## Pseudomonas aeruginosa ubiT (Ubiquinone biosynthesis accessory factor UbiT)

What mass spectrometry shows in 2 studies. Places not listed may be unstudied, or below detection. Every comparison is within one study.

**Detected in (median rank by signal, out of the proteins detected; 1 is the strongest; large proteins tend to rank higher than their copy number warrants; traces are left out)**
- cultured cells (Pseudomonas aeruginosa with Pseudomonas phage WCHPA-P1)	rank 1500 of 3400 (1 study)

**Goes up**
- Pseudomonas aeruginosa cultured in LB medium to early stationary phase | oxaborole-resistant mutant 10 vs wild type | quantified only in Mutant 10 (n=4)
- Pseudomonas aeruginosa cultured in LB medium to early stationary phase | oxaborole-resistant mutant 11 vs wild type | quantified only in Mutant 11 (n=4)